Proteome of primary human retinal endothelial cells after miR-143 mimic versus scrambled miRNA transfection

Primary human retinal endothelial cells were transfected with either a synthetic miR-143-3p mimic or a scrambled control miRNA, and whole-cell proteomes were compared by label-free DIA mass spectrometry. MicroRNAs pair with sites in target mRNAs and reduce their translation or stability. miR-143 is lowered in the retina in a rat model of oxygen-induced retinopathy and is proposed to restrain blood vessel growth.

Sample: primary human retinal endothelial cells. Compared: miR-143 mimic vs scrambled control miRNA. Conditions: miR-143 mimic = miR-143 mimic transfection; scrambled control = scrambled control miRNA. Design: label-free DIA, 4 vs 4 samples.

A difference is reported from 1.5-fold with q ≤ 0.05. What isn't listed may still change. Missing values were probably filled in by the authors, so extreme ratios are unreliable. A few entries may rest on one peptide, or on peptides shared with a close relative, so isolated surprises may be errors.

Of 4690 proteins tested, 123 were higher and 77 lower in “miR-143 mimic” than in “scrambled control”.

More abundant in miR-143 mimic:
gene,fold,replicates agreeing,q
CPEB2/CPEB3,6.6-fold,4/4,0.01
PCDH12,5.7-fold,4/4,0.001
S1PR1,4.6-fold,4/4,0.0001
SEMA6B,4.3-fold,4/4,0.002
KLHDC8B,4.2-fold,4/4,0.001
MINPP1,3.7-fold,4/4,0.0004
TYMS,3.5-fold,4/4,0.02
JAG2,3.5-fold,4/4,0.04
HID1,3-fold,4/4,0.002
RRAS2,3-fold,4/4,0.001
FCHO2,3-fold,4/4,0.02
NARS2,2.9-fold,4/4,0.009
DNAJC5,2.9-fold,4/4,0.03
SLC12A7,2.8-fold,4/4,0.01
CHST14,2.8-fold,4/4,0.003
ATP9A,2.6-fold,4/4,0.0006
SLC4A7,2.6-fold,4/4,0.0004
SUMF2,2.5-fold,4/4,0.02
NMI,2.5-fold,4/4,0.02
NMNAT1,2.4-fold,4/4,0.004
ATAD1,2.4-fold,4/4,0.001
TIE1,2.4-fold,4/4,0.002
VWF,2.4-fold,4/4,0.001
PRNP,2.4-fold,4/4,0.001
BTD,2.4-fold,4/4,0.01
OGA,2.4-fold,4/4,0.006
CANX,2.3-fold,4/4,0.003
HMGCS1,2.2-fold,4/4,0.006
MYCT1,2.2-fold,4/4,0.0005
MMRN1,2.2-fold,4/4,0.006
TPD52L2,2.2-fold,4/4,0.03
YTHDF2,2.2-fold,4/4,0.002
ASRGL1,2.2-fold,4/4,0.01
DCUN1D3,2.1-fold,4/4,0.05
HGSNAT,2.1-fold,4/4,0.02
SETD7,2.1-fold,4/4,0.05
SPATS2L,2.1-fold,4/4,0.002
PLSCR1,2.1-fold,4/4,0.01
PROCR,2.1-fold,4/4,0.001
PPP1R16B,2-fold,4/4,0.004
FDFT1,2-fold,4/4,0.02
KANK3,2-fold,4/4,0.02
NSF,2-fold,4/4,0.006
MET,2-fold,4/4,0.008
RPUSD2,2-fold,4/4,0.008
B4GALT1,2-fold,4/4,0.004
ACE,2-fold,4/4,0.007
FAM124B,1.9-fold,4/4,0.007
GLYR1,1.9-fold,4/4,0.003
SCD,1.9-fold,4/4,0.05
NQO1,1.9-fold,4/4,0.004
RMDN1,1.9-fold,4/4,0.04
AP1S2,1.9-fold,4/4,0.02
SMTN,1.9-fold,4/4,0.04
STAB1,1.9-fold,4/4,0.005
PSMB10,1.9-fold,4/4,0.03
ABI2,1.9-fold,4/4,0.008
MLEC,1.8-fold,4/4,0.003
FCHSD2,1.8-fold,4/4,0.03
THUMPD1,1.8-fold,4/4,0.006
RIT1,1.8-fold,4/4,0.02
YPEL5,1.8-fold,4/4,0.002
ACP2,1.8-fold,4/4,0.001
DCAF8,1.8-fold,4/4,0.001
GBP2,1.8-fold,4/4,0.02
CACNA2D1,1.8-fold,4/4,0.0007
LGMN,1.8-fold,4/4,0.004
AGPAT5,1.8-fold,4/4,0.002
TMEM263,1.8-fold,4/4,0.0006
ERLIN1,1.8-fold,4/4,0.001
AKT3,1.8-fold,4/4,0.007
BAIAP2,1.8-fold,4/4,0.03
CCDC43,1.8-fold,4/4,0.02
DPYSL3,1.7-fold,4/4,0.002
MT-ND4,1.7-fold,4/4,0.005
WDR26,1.7-fold,4/4,0.002
RAB3D,1.7-fold,4/4,0.001
RETSAT,1.7-fold,4/4,0.002
LNPEP,1.7-fold,4/4,0.004
PDE2A,1.7-fold,4/4,0.04
SYNGR2,1.7-fold,4/4,0.008
STAT5B,1.7-fold,4/4,0.004
SYNJ1,1.7-fold,4/4,0.02
MSMO1,1.7-fold,4/4,0.02
SYDE1,1.7-fold,4/4,0.007
ARMCX2,1.7-fold,4/4,0.002
FAM3C,1.7-fold,4/4,0.003
TTYH3,1.7-fold,4/4,0.001
OCIAD1,1.7-fold,4/4,0.0005
NCOA7,1.7-fold,4/4,0.02
APOL2,1.6-fold,4/4,0.003
TOMM34,1.6-fold,4/4,0.01
KDR,1.6-fold,4/4,0.004
AFDN,1.6-fold,4/4,0.008
ADAM15,1.6-fold,4/4,0.007
LIMD2,1.6-fold,4/4,0.004
SIRT5,1.6-fold,4/4,0.03
AGRN,1.6-fold,4/4,0.01
RABGAP1L,1.6-fold,4/4,0.05
NDUFB11,1.6-fold,4/4,0.03
AP1G1,1.6-fold,4/4,0.002
ARHGDIA,1.6-fold,4/4,0.004
NDUFA10,1.6-fold,4/4,0.01
GIMAP7,1.6-fold,4/4,0.002
PGAM5,1.6-fold,4/4,0.01
STAT2,1.6-fold,4/4,0.02
NDUFB10,1.6-fold,4/4,0.02
HLA-A,1.6-fold,4/4,0.03
P4HA3,1.6-fold,4/4,0.02
NCAPH,1.6-fold,4/4,0.004
NEK7,1.6-fold,4/4,0.004
FLCN,1.6-fold,4/4,0.01
USP19,1.5-fold,4/4,0.01
WDR47,1.5-fold,4/4,0.04
CLDN5,1.5-fold,4/4,0.02
COL18A1,1.5-fold,4/4,0.04
AP1S1,1.5-fold,4/4,0.002
HSD17B4,1.5-fold,4/4,0.009
LTBP1,1.5-fold,4/4,0.004
FES,1.5-fold,4/4,0.04
NDUFB8,1.5-fold,4/4,0.003
EML2,1.5-fold,4/4,0.04
TEK,1.5-fold,4/4,0.03

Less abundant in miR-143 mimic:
gene,fold,replicates agreeing,q
PCDH10,8.5-fold,4/4,0.002
CDKN1A,4.8-fold,4/4,0.004
GXYLT1,4-fold,4/4,2e-05
SERPINE1,3.2-fold,4/4,0.004
POLRMT,3.1-fold,4/4,0.04
SH2D3C,2.8-fold,4/4,0.0004
WWC3,2.8-fold,4/4,0.002
SLITRK4,2.8-fold,4/4,0.008
ARID2,2.7-fold,4/4,0.001
LOX,2.6-fold,4/4,0.0001
KIF3B,2.4-fold,4/4,0.003
TNFRSF10B,2.3-fold,4/4,0.0006
SEH1L,2.2-fold,4/4,0.01
INTS9,2.2-fold,4/4,0.007
USP40,2.1-fold,4/4,0.04
RBMS2,2.1-fold,4/4,0.003
GFPT2,2.1-fold,4/4,0.0004
SMAD3,2-fold,4/4,0.006
TPM3,2-fold,4/4,0.03
DPCD,2-fold,4/4,0.0008
MMP14,2-fold,4/4,0.001
SRCAP,2-fold,4/4,0.003
EYA3,2-fold,4/4,0.007
SCD5,1.9-fold,4/4,0.01
TEPSIN,1.9-fold,4/4,0.03
CDKAL1,1.9-fold,4/4,0.01
NFIC,1.9-fold,4/4,0.004
CWC22,1.9-fold,4/4,0.005
MAGED1,1.9-fold,4/4,0.001
NRP2,1.9-fold,4/4,0.003
TBC1D5,1.9-fold,4/4,0.001
TMEM214,1.9-fold,4/4,0.002
TRAPPC8,1.8-fold,4/4,0.008
PTPN23,1.8-fold,4/4,0.003
FADS3,1.8-fold,4/4,0.006
C1QTNF6,1.7-fold,4/4,0.01
MRTFB,1.7-fold,4/4,0.005
ARHGAP21,1.7-fold,4/4,0.05
SMNDC1,1.7-fold,4/4,0.004
FHL2,1.7-fold,4/4,0.05
BMPR2,1.7-fold,4/4,0.002
TIGAR,1.7-fold,4/4,0.01
PHLDB1,1.6-fold,4/4,0.005
GFPT1,1.6-fold,4/4,0.0007
POLR3E,1.6-fold,4/4,0.03
MOGS,1.6-fold,4/4,0.001
MAP1B,1.6-fold,4/4,0.01
POLR3D,1.6-fold,4/4,0.01
DAPK3,1.6-fold,4/4,0.008
PATL1,1.6-fold,4/4,0.002
CREBBP,1.6-fold,4/4,0.02
MAPK3,1.6-fold,4/4,0.003
MLF2,1.6-fold,4/4,0.003
PLXNA2,1.6-fold,4/4,0.04
SEMA3D,1.6-fold,4/4,0.007
POLR3B,1.6-fold,4/4,0.02
SPECC1L,1.6-fold,4/4,0.04
PTBP3,1.6-fold,4/4,0.05
NUP50,1.6-fold,4/4,0.004
L3MBTL3,1.6-fold,4/4,0.004
SLC30A1,1.6-fold,4/4,0.007
SEC23B,1.6-fold,4/4,0.003
MTG1,1.6-fold,4/4,0.02
MAP1LC3B2/MAP1LC3B,1.6-fold,4/4,0.008
FBXO21,1.6-fold,4/4,0.03
ARPP19,1.6-fold,4/4,0.02
PYCR3,1.6-fold,4/4,0.03
DCUN1D5,1.6-fold,4/4,0.02
NF2,1.6-fold,4/4,0.02
FRMD5,1.5-fold,4/4,0.03
ERI1,1.5-fold,4/4,0.02
SMARCAL1,1.5-fold,4/4,0.01
RIOX1,1.5-fold,4/4,0.008
GPX8,1.5-fold,4/4,0.004
CPOX,1.5-fold,4/4,0.01
JAGN1,1.5-fold,4/4,0.004
XPOT,1.5-fold,4/4,0.006

Plasminogen activator inhibitor 1 (SERPINE1), reported as a direct miR-143 target, is among the proteins that fall. Others that fall include the matrix-remodelling enzymes LOX and MMP14, the TGF-beta effector SMAD3 and CDKN1A. Endothelial proteins such as von Willebrand factor, TIE1, S1PR1 and protocadherin-12 rise, and because a mimic acts on many mRNAs at once, many changes are likely indirect or off-target.